# Escherichia coli Anaerobic dimethyl sulfoxide reductase chain B (dmsB)

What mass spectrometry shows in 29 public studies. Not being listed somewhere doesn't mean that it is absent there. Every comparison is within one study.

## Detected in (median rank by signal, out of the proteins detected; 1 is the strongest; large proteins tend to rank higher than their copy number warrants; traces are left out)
cultured cells (Escherichia coli with Escherichia phage hildybeyeler) | #780 of 2400 (1 study)
biofilm | #790 of 2400 (1 study)
adhered cells | #700 of 1000 (1 study)
cultured cells | #1000 of 2100 (23 studies, middle half 670 to 1300)
cultured cells (Escherichia coli with Eggerthella lenta) | #850 of 1300 (1 study)

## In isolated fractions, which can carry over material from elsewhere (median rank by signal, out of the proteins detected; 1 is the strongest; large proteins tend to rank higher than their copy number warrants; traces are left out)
cultured cells, Tris/Triton X-100-soluble fraction | #120 of 820 (1 study)
cultured cells, insoluble fraction | #260 of 1900 (1 study)

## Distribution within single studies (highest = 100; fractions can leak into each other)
fractions of cultured cells: membrane vesicles, gradient fraction 4 100, membrane vesicles, gradient fraction 3 78, membrane vesicles, gradient fraction 5 76, membrane vesicles, gradient fraction 2 62, down to membrane vesicles 23
fractions of cultured cells: Tris/Triton X-100-soluble fraction 100, Tris/SDS-soluble fraction 25, Tris-soluble fraction 2

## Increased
nitroxoline-resistant mutant M1 vs wild type, in Escherichia coli ATCC 25922 grown to early stationary phase in Mueller-Hinton broth: 1.9x (n=4)
evolved clones after 18 rounds of adaptive evolution vs starting unevolved strain, in engineered fermentation-deficient Escherichia coli CM15 strain expressing the rBOX fatty-alcohol pathway, grown on glucose in M9 medium: 1.8x (n=3)

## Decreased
dnaKJ deletion vs wild type, in Escherichia coli MG1655 cells grown in LB: 2x (n=2)
CP4-57 prophage deletion vs wild type, mid-log in LB, in Escherichia coli BW25113 cultures: 1.7x (n=3)
fur deletion vs wild type, anaerobic growth, in uropathogenic Escherichia coli CFT073 cells grown in MOPS glucose minimal medium: 9.1x (n=3)
aerobic vs anaerobic growth, wild type, in uropathogenic Escherichia coli CFT073 cells grown in MOPS glucose minimal medium: 33x (n=3)
fur deletion vs wild type, anaerobic growth, in Escherichia coli K-12 MG1655 cells grown in MOPS glucose minimal medium: 23x (n=3)
aerobic vs anaerobic growth, wild type, in Escherichia coli K-12 MG1655 cells grown in MOPS glucose minimal medium: 41x (n=3)
90 min outgrowth vs stationary phase (0 min), in Escherichia coli K-12 cells growing in LB: 12x (n=2)

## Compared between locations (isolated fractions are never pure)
Tris/Triton X-100-soluble fraction vs Tris-soluble fraction, in Escherichia coli K-12 MG1655 cells grown in LB to early stationary phase: 65x higher (n=3)
Tris/SDS-soluble fraction vs Tris-soluble fraction, in Escherichia coli K-12 MG1655 cells grown in LB to early stationary phase: 10x higher (n=3)